HSPB1 – Heat shock protein beta-1, Homo sapiens (entries 1 to 292 of 1754)

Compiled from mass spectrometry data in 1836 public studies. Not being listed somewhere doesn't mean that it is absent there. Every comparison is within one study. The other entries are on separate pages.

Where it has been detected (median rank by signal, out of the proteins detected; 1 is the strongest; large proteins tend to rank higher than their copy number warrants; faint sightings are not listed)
- HGEK-16 gingival keratinocytes | #4 of 3100 (1 study)
- HGEK-16 gingival keratinocytes (Homo sapiens with Aggregatibacter aphrophilus with Aggregatibacter actinomycetemcomitans) | #5 of 3300 (1 study)
- HGEK-16 gingival keratinocytes (Homo sapiens with Aggregatibacter actinomycetemcomitans) | #5 of 3300 (1 study)
- HGEK-16 gingival keratinocytes (Homo sapiens with Aggregatibacter aphrophilus) | #5 of 3300 (1 study)
- pancreatic ductal adenocarcinoma xenograft (Homo sapiens with Mus musculus) | #6 of 2800 (1 study)
- skin organoid epidermis | #10 of 7100 (1 study)
- esophageal epithelium | #6 of 2500 (1 study)
- SNU-475 cells | #4 of 1000 (1 study)
- epidermis of skin equivalent | #9 of 3700 (1 study)
- endothelial colony forming cells | #15 of 8300 (1 study)
- cardiac microtissue | #10 of 3300 (1 study)
- oral squamous cell carcinoma | #13 of 4600 (1 study)
- cardiac organoids | #14 of 5200 (2 studies, 11 to 18)
- MCF7 cells | #13 of 4200 (36 studies, middle half 7 to 28)
- blood outgrowth endothelial cells | #19 of 8300 (1 study)
- 1321N1 cells | #23 of 11000 (1 study)
- JSQ-3 cells | #13 of 3300 (1 study)
- femoral artery | #14 of 3600 (1 study)
- SNU-387 cells | #19 of 6300 (2 studies, 18 to 20)
- CaOV3 cells | #18 of 5000 (1 study)
- H1299 cells | #22 of 7300 (3 studies, 18 to 1900)
- lung endothelial cells | #24 of 8500 (1 study)
- brain endothelial cells | #24 of 8500 (1 study)
- liver endothelial cells | #24 of 8400 (1 study)
- NCI-H660 cells | #26 of 9500 (1 study)
- left ventricle myocardium | #14 of 2700 (3 studies, 11 to 75)
- IMR-90 cells | #24 of 7500 (1 study)
- organotypic epidermis | #23 of 6700 (1 study)
- OECM-1 cells | #23 of 6700 (1 study)
- kidney endothelial cells | #26 of 8500 (1 study)
- T47D cells | #18 of 4300 (8 studies, middle half 6 to 44)
- esophagus | #16 of 2800 (6 studies, 2 to 59)
- germinal vesicle oocytes | #23 of 6000 (1 study)
- OVSAHO cells | #21 of 5000 (1 study)
- decidua | #13 of 1900 (1 study)
- hTERT-BJ-5ta fibroblasts | #15 of 2300 (1 study)
- MCF7 and T47D cells | #27 of 7400 (1 study)
- brain microvascular endothelial cells | #22 of 4900 (5 studies, 16 to 49)
- 2-cell embryo | #25 of 6100 (1 study)
- melanoma tumor | #17 of 2700 (1 study)
- cardiac endothelial cells | #30 of 8400 (1 study)
- buccal epithelial cells | #7 of 440 (1 study)
- lung airway cells | #13 of 1500 (1 study)
- gingiva | #13 of 1400 (1 study)
- lung microvascular endothelial cells | #24 of 4600 (1 study)
- patient-derived glioblastoma cells | #23 of 4100 (1 study)
- head and neck squamous cell carcinoma tumor | #35 of 9200 (1 study)
- choroid plexus organoids | #29 of 6300 (1 study)
- HUVEC | #29 of 6000 (7 studies, 15 to 200)
- OMM2.5 cells | #22 of 3400 (1 study)
- bronchial epithelial cells (Homo sapiens with Severe acute respiratory syndrome-related coronavirus) | #28 of 5400 (1 study)
- PANC-1 and stellate cell co-culture | #18 of 2200 (1 study)
- neuroepithelial stem cells | #22 of 3200 (1 study)
- aortic endothelial cells | #30 of 6100 (2 studies, 28 to 33)
- ventricular zone | #20 of 2600 (1 study)
- 786-O cells | #16 of 1600 (3 studies, 15 to 33)
- H1975 cells | #22 of 3000 (1 study)
- bone marrow mesenchymal stromal cells | #28 of 4800 (2 studies, 21 to 36)
- inner foreskin | #10 of 580 (1 study)
- metastatic tumor | #19 of 2100 (1 study)
- prostate tumor orthograft (Homo sapiens with Mus musculus) | #23 of 3000 (1 study)
- IGROV1 cells | #31 of 5200 (1 study)
- bronchial epithelial cells (Homo sapiens with Severe acute respiratory syndrome coronavirus 2) | #32 of 5400 (1 study)
- colon submucosa/wall | #24 of 3000 (1 study)
- OVCAR-8 cells | #34 of 6000 (3 studies, 27 to 100)
- SK-MEL-239 cells | #30 of 4700 (1 study)
- cholangiocytes | #38 of 7500 (1 study)
- RCC4 cells | #35 of 6300 (1 study)
- AC16 cells | #36 of 6500 (2 studies, 28 to 43)
- interventricular septum | #33 of 5400 (1 study)
- cardiac fibroblasts | #26 of 3200 (2 studies, 12 to 39)
- iPSC-derived endothelial cells | #38 of 6700 (1 study)
- A-498 cells | #34 of 5300 (2 studies, 29 to 39)
- umbilical vein endothelial cells | #30 of 4100 (6 studies, 11 to 69)
- iPSC-derived cardiomyocytes | #32 of 4600 (8 studies, middle half 24 to 280)
- ocular surface | #19 of 1600 (1 study)
- infrarenal aorta | #23 of 2300 (1 study)
- coronary artery smooth muscle cells | #29 of 3600 (2 studies, 19 to 39)
- RS4;11 cells | #37 of 5800 (1 study)
- motor cortex | #27 of 3000 (1 study)
- outer foreskin | #12 of 600 (1 study)
- right atrial appendage | #31 of 3900 (1 study)
- oral squamous cell carcinoma tissue | #21 of 1700 (1 study)
- myoblasts | #26 of 2700 (2 studies, 14 to 39)
- air-liquid interface bronchial epithelial cultures (Homo sapiens with Rhinovirus C) | #23 of 1900 (1 study)
- nasal epithelium ALI culture (Homo sapiens with Severe acute respiratory syndrome coronavirus 2) | #35 of 4300 (1 study)
- H226 cells | #30 of 3100 (1 study)
- cytotrophoblast progenitor cells | #29 of 2900 (1 study)
- HPAF-II cells | #28 of 2700 (3 studies, 7 to 36)
- bronchial epithelial cells | #33 of 3700 (3 studies, 26 to 43)
- dermal lymphatic endothelial cells | #37 of 4600 (1 study)
- left ventricle | #39 of 5000 (5 studies, 30 to 71)
- type 2 skeletal muscle fibers | #24 of 1900 (1 study)
- NCI-H1975 cells | #41 of 5500 (2 studies, 29 to 53)
- KGN cells | #36 of 4100 (3 studies, 12 to 110)
- type 1 skeletal muscle fibers | #25 of 1900 (1 study)
- dermal fibroblasts | #42 of 5300 (10 studies, middle half 25 to 80)
- lung adenocarcinoma cells | #44 of 5600 (3 studies, 15 to 110)
- thyroid gland | #37 of 4000 (3 studies, 32 to 85)
- U2OS cells | #42 of 4800 (20 studies, middle half 31 to 100)
- OCI-AML5 cells | #46 of 5900 (1 study)
- kidney tubules | #43 of 5000 (1 study)
- epithelial cells | #33 of 2900 (1 study)
- OVCAR-3 cells | #53 of 7300 (3 studies, 18 to 240)
- PL45 cells | #31 of 2500 (1 study)
- nasal epithelium ALI culture | #41 of 4300 (1 study)
- liver sinusoidal endothelial cells | #52 of 6800 (1 study)
- prostate cancer organoids | #54 of 7100 (1 study)
- SU-DIPGXIII cells | #33 of 2600 (1 study)
- MD55A3 cells | #58 of 7700 (1 study)
- myoblasts (Homo sapiens with Zika virus) | #38 of 3300 (1 study)
- epidermal keratinocytes | #36 of 2900 (3 studies, 23 to 270)
- tear fluid and conjunctival cells | #22 of 1100 (1 study)
- lung tumor | #46 of 4700 (5 studies, 24 to 380)
- left atrium | #49 of 5300 (1 study)
- A1847 cells | #45 of 4400 (1 study)
- Huh7 cells (Homo sapiens with MERS coronavirus) | #57 of 6900 (1 study)
- coronary artery endothelial cells | #44 of 3900 (4 studies, 29 to 300)
- bone marrow stromal cells | #37 of 2800 (2 studies, 30 to 44)
- MCF7-TR cells | #25 of 1300 (1 study)
- thoracic aorta | #59 of 6800 (1 study)
- prostate | #36 of 2500 (5 studies, 30 to 99)
- aortic smooth muscle cells | #53 of 5300 (1 study)
- THP-1 cells | #50 of 4400 (20 studies, middle half 34 to 120)
- mesangial cells | #62 of 6800 (1 study)
- lung alveoli | #31 of 1700 (1 study)
- NIH:OVCAR-3 cells | #53 of 4900 (1 study)
- heart left ventricle | #42 of 3100 (5 studies, 29 to 59)
- ovarian tumor | #65 of 7300 (3 studies, 43 to 130)
- brown adipocytes | #42 of 3100 (1 study)
- endometrium | #48 of 4000 (1 study)
- gingival fibroblasts (Homo sapiens with Human alphaherpesvirus 1) | #55 of 5200 (1 study)
- MEL202 R625G-DEG cells | #68 of 7900 (1 study)
- NLF cells | #46 of 3600 (1 study)
- GAMG cells | #65 of 7000 (2 studies, 63 to 67)
- NCH82 cells | #40 of 2600 (1 study)
- KURAMOCHI cells | #56 of 5100 (1 study)
- alveolar type 2 epithelial cells | #40 of 2600 (1 study)
- BJ-5ta cells | #64 of 6400 (1 study)
- HFF-1 cells (Homo sapiens with Monkeypox virus) | #44 of 3000 (1 study)
- adipose-derived stem cells | #45 of 3100 (1 study)
- MDA-MB-436 cells | #33 of 1600 (1 study)
- H441 cells | #71 of 7600 (3 studies, 25 to 180)
- tear fluid | #38 of 2100 (8 studies, middle half 28 to 42)
- mature scar | #31 of 1400 (1 study)
- stem cell-derived cardiomyocyte aggregates | #52 of 4000 (1 study)
- urinary bladder | #46 of 3100 (2 studies, 21 to 71)
- myotubes | #42 of 2500 (3 studies, 10 to 260)
- heart | #41 of 2400 (6 studies, 27 to 81)
- urothelial cells | #73 of 7500 (1 study)
- myocardium | #45 of 2800 (1 study)
- bone marrow mesenchymal progenitor cells | #50 of 3500 (1 study)
- epidermis | #32 of 1400 (6 studies, 4 to 39)
- THP-1 cells (Homo sapiens with Semliki Forest virus) | #60 of 4900 (1 study)
- hepatic stellate cells | #69 of 6400 (1 study)
- KMS-34 cells | #59 of 4700 (1 study)
- adrenal gland | #69 of 6300 (3 studies, 38 to 75)
- HCT-15 cells | #67 of 5900 (2 studies, 6 to 130)
- exocrine pancreas | #67 of 5800 (2 studies, 25 to 110)
- skull bone marrow | #58 of 4300 (1 study)
- HFF-1 cells | #60 of 4700 (4 studies, 39 to 86)
- THP-1 cells (Homo sapiens with Mycobacterium marinum) | #49 of 3100 (1 study)
- pancreatic tumor | #64 of 5100 (4 studies, 42 to 150)
- BT40 cells | #61 of 4600 (1 study)
- urothelial cells (Homo sapiens with BK polyomavirus) | #78 of 7500 (1 study)
- N/TERT keratinocytes | #62 of 4700 (1 study)
- meibomian gland carcinoma cells | #56 of 3800 (1 study)
- HPDE cells | #46 of 2500 (1 study)
- ERα-CALUX cells | #63 of 4700 (1 study)
- HK-2 cells (Homo sapiens with Severe acute respiratory syndrome coronavirus 2) | #61 of 4300 (1 study)
- small airway | #48 of 2600 (1 study)
- mesenchymal stem cells | #65 of 4800 (4 studies, 44 to 260)
- soleus muscle | #64 of 4700 (2 studies, 55 to 74)
- aortic valve | #59 of 3800 (1 study)
- epithelium overlying fibroblastic foci | #48 of 2500 (1 study)
- lens | #28 of 880 (2 studies, 21 to 36)
- chorionic villus | #25 of 680 (1 study)
- right ventricle myocardium | #50 of 2600 (1 study)
- QH cells | #58 of 3500 (1 study)
- mammary xenograft tumor (Homo sapiens with Mus musculus) | #88 of 8100 (1 study)
- skeletal muscle | #45 of 2100 (17 studies, middle half 37 to 50)
- A549-ACE2 cells (Homo sapiens with Severe acute respiratory syndrome-related coronavirus) | #74 of 5700 (1 study)
- breast tumor | #56 of 3200 (9 studies, middle half 35 to 82)
- liver metastasis | #83 of 7000 (1 study)
- articular chondrocytes | #62 of 4000 (2 studies, 51 to 74)
- UMRC-2 cells | #49 of 2400 (1 study)
- gastric tumor stroma | #40 of 1500 (1 study)
- DLD-1 cells | #63 of 3800 (9 studies, middle half 31 to 150)
- rectal cancer | #65 of 4000 (1 study)
- RPMI-8226 cells | #72 of 4900 (3 studies, 31 to 230)
- microglia | #88 of 7200 (1 study)
- testicular peritubular cells | #52 of 2600 (2 studies, 35 to 70)
- endometrial stromal cells | #37 of 1300 (1 study)
- bile duct | #54 of 2800 (2 studies, 33 to 76)
- SK-OV-3 cells | #61 of 3400 (6 studies, 52 to 230)
- MOLM-13 cells | #80 of 5800 (3 studies, 13 to 170)
- skin | #44 of 1800 (17 studies, middle half 34 to 52)
- gingival crevicular fluid (Homo sapiens with microbial community) | #52 of 2500 (1 study)
- melanoma | #90 of 7300 (3 studies, 21 to 98)
- tumor | #83 of 6200 (1 study)
- Panc 10.05 cells | #78 of 5500 (1 study)
- skin dermal-epidermal junction | #32 of 920 (1 study)
- iPSC-derived cardiac cells | #88 of 6800 (1 study)
- OE33 cells | #72 of 4600 (2 studies, 23 to 120)
- stratum corneum | #46 of 1800 (2 studies, 18 to 75)
- glioblastoma tumor | #61 of 3100 (1 study)
- cancer-associated fibroblasts | #90 of 6700 (2 studies, 13 to 170)
- Huh7 cells (Homo sapiens with Poliovirus) | #47 of 1800 (1 study)
- SK-N-SH cells (Homo sapiens with West Nile virus) | #63 of 3200 (1 study)
- gastric tumor tissue | #43 of 1500 (1 study)
- MIA PaCa-2 cells | #80 of 5100 (13 studies, middle half 51 to 140)
- skeletal muscle fibers | #52 of 2200 (7 studies, 30 to 73)
- vestibular schwannoma | #26 of 530 (1 study)
- hTERT RPE-1 cells | #96 of 7100 (3 studies, 49 to 180)
- SK-BR-3 cells | #85 of 5600 (3 studies, 21 to 200)
- keratinocytes | #73 of 4100 (6 studies, 24 to 150)
- HAP1 cells | #96 of 7000 (12 studies, middle half 57 to 350)
- LNCaP cells | #81 of 5000 (8 studies, middle half 36 to 260)
- Caki-1 cells | #54 of 2200 (3 studies, 31 to 430)
- MRC-5 cells (Homo sapiens with Simian adenovirus Y25 with Severe acute respiratory syndrome coronavirus 2) | #90 of 5900 (1 study)
- blastocyst | #89 of 5800 (1 study)
- trophectoderm-like cells | #110 of 8600 (1 study)
- TIG-3 cells | #96 of 6700 (1 study)
- lymph node | #53 of 2000 (1 study)
- synovial fibroblasts | #55 of 2200 (3 studies, 37 to 61)
- THP-1 macrophages | #67 of 3200 (11 studies, middle half 46 to 120)
- AsPC-1 cells | #75 of 4000 (3 studies, 45 to 93)
- HMC3 cells | #110 of 8100 (2 studies, 100 to 110)
- ECRF24 cells | #69 of 3300 (1 study)
- HaCaT cells | #58 of 2300 (10 studies, middle half 49 to 73)
- exocrine pancreas parenchyma | #60 of 2500 (1 study)
- skin fibroblasts | #76 of 3900 (10 studies, middle half 32 to 100)
- cervix | #26 of 460 (1 study)
- iPSC-derived myoblasts | #92 of 5700 (1 study)
- HCT116 cells | #87 of 5100 (34 studies, middle half 62 to 240)
- HBEC3-KT cells | #83 of 4600 (1 study)
- U251 cells | #90 of 5400 (3 studies, 41 to 120)
- trophectoderm stem cells | #67 of 3000 (1 study)
- SKM-1 cells | #95 of 6000 (1 study)
- pericytes (Homo sapiens with Human immunodeficiency virus 1 with Severe acute respiratory syndrome coronavirus 2) | #99 of 6500 (1 study)
- pancreatic ductal adenocarcinoma cells | #47 of 1400 (1 study)
- astrocytes | #79 of 4000 (3 studies, 32 to 130)
- saliva (microbial community with Homo sapiens) | #42 of 1100 (1 study)
- hepatocyte spheroids | #71 of 3200 (3 studies, 53 to 190)
- right atrium | #91 of 5200 (2 studies, 44 to 140)
- 22Rv1 cells | #90 of 5100 (8 studies, middle half 40 to 120)
- MM6 cells | #97 of 5900 (1 study)
- pancreatic tumor epithelium | #71 of 3200 (1 study)
- BxPC-3 cells | #68 of 2800 (4 studies, 25 to 120)
- LNCaP AI cells | #100 of 6700 (1 study)
- iPSC-derived astrocytes (Homo sapiens with JC polyomavirus) | #110 of 7600 (1 study)
- endometrial organoids | #42 of 1100 (1 study)
- NCI-H1650 cells | #76 of 3300 (1 study)
- nasal secretions | #49 of 1400 (1 study)
- pericytes (Homo sapiens with Severe acute respiratory syndrome coronavirus 2) | #110 of 6500 (1 study)
- kidney | #70 of 2700 (10 studies, middle half 40 to 90)
- pancreatic neuroendocrine neoplasm | #110 of 7000 (1 study)
- OMM2.3 cells | #77 of 3300 (1 study)
- Capan-2 cells | #66 of 2400 (3 studies, 44 to 100)
- HMEC-1 cells | #78 of 3300 (1 study)
- tonsil | #82 of 3600 (2 studies, 43 to 120)
- cultured cancer cells | #130 of 8300 (1 study)
- MRC-5 cells | #82 of 3500 (3 studies, 60 to 360)
- NT2-D1 cells | #96 of 4800 (1 study)
- SCC-25 cells | #79 of 3300 (1 study)
- glomeruli | #39 of 790 (5 studies, 22 to 100)
- 92-1 cells | #76 of 2900 (1 study)
- foreskin fibroblasts | #77 of 3000 (3 studies, 36 to 120)
- BT-20 cells | #110 of 6000 (2 studies, 50 to 170)
- dental pulp stem cells | #94 of 4400 (1 study)
- fibroblastic foci | #64 of 2000 (2 studies, 31 to 97)
- colon cancer cells | #110 of 6100 (1 study)
- pancreatic cancer cell lines | #85 of 3500 (1 study)
- carotid atherosclerotic plaque | #79 of 3000 (2 studies, 74 to 84)
- A549 cells | #110 of 6200 (33 studies, middle half 92 to 210)
- vagina (microbial community with Homo sapiens) | #33 of 520 (1 study)
- platelets | #81 of 3100 (7 studies, 49 to 360)
- high-grade glioma | #86 of 3500 (2 studies, 54 to 120)
- Huh7 cells (Homo sapiens with Zika virus) | #62 of 1800 (1 study)
- NCI-H838 cells | #82 of 3100 (1 study)
- AC16 cells (Homo sapiens with Severe acute respiratory syndrome coronavirus 2) | #97 of 4400 (1 study)
- SUM159PT cells | #110 of 5600 (6 studies, 63 to 660)
- bone marrow mesenchymal stem cells | #94 of 4000 (3 studies, 8 to 470)
- ARPE-19 cells | #120 of 6600 (2 studies, 32 to 210)
- NT2 cells | #120 of 6100 (2 studies, 46 to 190)
- limbal epithelial stem cells | #98 of 4100 (1 study)
- dermis | #73 of 2300 (3 studies, 29 to 75)
- SQ20B cells | #87 of 3200 (1 study)
- Mono-Mac-6 cells | #120 of 6000 (1 study)
- SK-N-SH cells (Homo sapiens with Japanese encephalitis virus) | #87 of 3200 (1 study)
- colon | #92 of 3500 (10 studies, middle half 79 to 150)
- anus | #78 of 2600 (1 study)